**FHOD1, Formin homology 2 domain containing 1, Sus scrofa**

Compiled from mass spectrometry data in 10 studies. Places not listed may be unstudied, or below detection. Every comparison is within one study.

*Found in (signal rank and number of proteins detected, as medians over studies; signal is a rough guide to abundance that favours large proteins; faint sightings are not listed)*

fermented sausage (Sus scrofa with Lactococcus lactis) [rank 570 of 1900 (1 study)]
skeletal muscle [rank 1000 of 3000 (1 study)]
longissimus dorsi muscle [rank 1300 of 5100 (1 study)]
lung lower lobe [rank 1100 of 3200 (1 study)]
lung upper lobe [rank 1100 of 2900 (1 study)]
lung [rank 1500 of 4600 (1 study)]
blood plasma [rank 700 of 1000 (1 study)]
lung [rank 1500 of 4200 (2 studies, 1300 to 1700)]
pancreatic ductal organoids [rank 2500 of 8300 (1 study)]
anterior pituitary cells [rank 4200 of 6400 (1 study)]

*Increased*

6 months vs 0 months old, large-body Lijiang pigs, in longissimus dorsi muscle of large-body Lijiang pigs: 5.9-fold (n=3)
6 months vs 0 months old, small-body Lijiang pigs, in longissimus dorsi muscle of small-body Lijiang pigs: 4.5-fold (n=3)